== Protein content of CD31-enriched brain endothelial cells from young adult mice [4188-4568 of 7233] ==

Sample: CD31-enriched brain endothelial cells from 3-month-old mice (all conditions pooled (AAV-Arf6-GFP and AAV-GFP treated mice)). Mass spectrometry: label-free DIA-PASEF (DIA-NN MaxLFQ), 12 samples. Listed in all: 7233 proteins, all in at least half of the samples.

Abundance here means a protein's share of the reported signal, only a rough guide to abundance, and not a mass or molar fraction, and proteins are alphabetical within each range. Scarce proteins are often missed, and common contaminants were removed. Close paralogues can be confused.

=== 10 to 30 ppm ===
2410002F23Rik; Aamp; Abca4; Abcd2; Abhd4; Abi2; Acot8; Acsl5; Adcy9; Aida; Ak7; Aldh1b1; Alg1; Alg12; Alg3; Alkbh5; Amer2; Amot; Apbb1; Aplp2; Araf; Arap1; Arfgap3; Arid1a; Arpin; Ascc1; Ash2l; Aspa; Atpaf1.
B9d1; B9d2; Bbs7; Bicd2; Bloc1s1; Bltp1; Bltp2; Brap; Brcc3; Brpf1; Bud23; Ca3; Cacna2d2; Cactin; Cadps; Camp; Cap2; Caskin1; Ccdc102a; Ccdc124; Ccm2; Cdk12/Cdk13; Cep131; Cers4; Cfap300; Cfdp1; Chmp2b; Cldn2; Clec2d.
Clns1a; Cltrn; Cnnm3; Cnot7; Cnrip1; Coq10a; Coq8b; Coro2a; Crot; Crym; Cstf1; Ctr9; Ctss; Cyp2u1; Dao; Dcaf11; Ddx47; Dhx29; Dimt1; Dip2a; Dipk2a; Dlc1; Dlgap4; Dmtn; Dnaaf6; Dnah9; Dnai2; Dnajb2; Dock5.
Dpagt1; Dpf2; Dpp10; Dtx3l; Dym; Eef1e1; Eefsec; Elac2; Elovl5; Emc6; Enpp1; Ergic2; Exoc6; Fadd; Fam98a; Fbxo6; Fitm2; Fkbp11; Flad1; Fli1; Flot2; Fmr1; Fnbp1; Frmpd4; Fxr2; Gabrb2; Gale; Gamt; Gba2.
Gdap1l1; Gm2a; Gnb5; Gpalpp1; Gpam; Gpkow; Gpx3; Grap; Grk2; Gtf3c2; Gtpbp8; H6pd; Hbs1l; Hdac3; Heatr5a; Heatr5b; Hgsnat; Hmbs; Hs1bp3; Htatip2; Hykk; Ift56; Ift70a1/Ift70b; Ift88; Ikbkb; Impact; Inpp5d; Insr; Ints1.
Ints7; Ints8; Irf2bp1; Irf2bp2; Irgm2; Itgam; Jmy; Kcnj8; Kctd12b; Kdelr2; Klhl9; Kndc1; Lef1/Tcf7; Lipe; Llgl1; Lrrfip1; Mal2; Man1a1; Man2b2; Map4k5; Mapk4; Mapkapk2; Mcam; Mcmbp; Men1; Mettl13; Mettl16; Mfrp; Micu2.
Mien1; Miga1; Minpp1; Mlc1; Mroh1; Mrpl19; Mrpl23; Mrpl43; Mrpl44; Mrps15; Mrps25; Mrps30; Mrps9; Mtmr12; Mtmr4; Mtres1; Mul1; Myo5a; Nacc1; Nat10; Nfatc1; Nfkb2; Nfyb; Nhlrc3; Nipbl; Nmral1; Nop2; Notch2; Nrbp2.
Nt5dc1; Ntan1; Ntmt1; Nub1; Nubp2; Nudt19; Nudt9; Otud4; Otud6b; Otx2; Oxsm; P2rx4; Paip1; Papola; Parl; Parp9; Pcsk1n; Pcyt2; Pdcl; Pde12; Pdgfrb; Pex5; Pgghg; Phactr4; Phf3; Phka1; Phldb2; Phyhd1; Pigg.
Pik3c2a; Pik3cb; Pikfyve; Pisd; Plekha5; Plod1; Plxnb1; Pnkd; Pnpla8; Pom121; Ppp1r12b; Ppp6r1; Prkab1; Psen1; Psmg2; Pten; Ptgr1; Ptk2b; Ptpn12; Ptprb; Q91WE4 (UPF0729 protein C18orf32 homolog); Qrich1; Rab13; Rab34; Rabep1; Rabep2; Rabgap1l; Rabif; Rad50.
Rapgef1; Rapgef4; Rbm27; Rce1; Rgs3; Ric8a; Rilpl1; Ripk1; Rmnd1; Rnf114; Rock1; Rpap3; Rpl36a; Rpp30; Rrp9; Rsl1d1; Rtf2; Sars2; Scamp5; Scarb1; Scn2a; Scpep1; Sec61b; Sema7a; Serpinb1b; Sfn; Sft2d2; Shtn1; Sigmar1.
Sin3a; Slc12a9; Slc25a15; Slc25a36; Slc29a1; Slc32a1; Slc35a1; Slc38a10; Smad3; Smyd5; Snx14; Sorl1; Sos2; Sp3; Spa17; Spag7; Spart; Spata18; Spns1; Srbd1; Sspo; Stard10; Stard13; Stub1; Suds3; Sugp2; Sult1c2; SWISS-PROT:P04259; SWISS-PROT:P06868.
Syde1; Syf2; Synpo2; Syt7; Taf4; Taf5; Taok1; Tars3; Tbc1d9; Tbcc; Tbk1; Tbl1x; Tefm; Tex10; Tex2; Tfip11; Tgfbr2; Tiam1; Tmem106b; Tmem126b; Tmem38a; Tns3; Tomm40l; Tpm2; Tpmt; Trappc9; Trim12a; Trim2; Triobp.
Trip11; Trmt10c; Trp53i11; Trp53rka; Trrap; Tsen34; Ttc12; Ttl; Tubgcp3; Tyw1; Ubap1; Ube2d1; Ube3c; Uggt2; Upf3b; Upp1; Ushbp1; Vars2; Vcam1; Wars2; Wdfy3; Wdr26; Whr1; Wnk1; Xrcc1; Xrn1; Ythdf3; Zc3h18; Zmynd10.
Znf592; Znfx1; Zng1; Zzef1.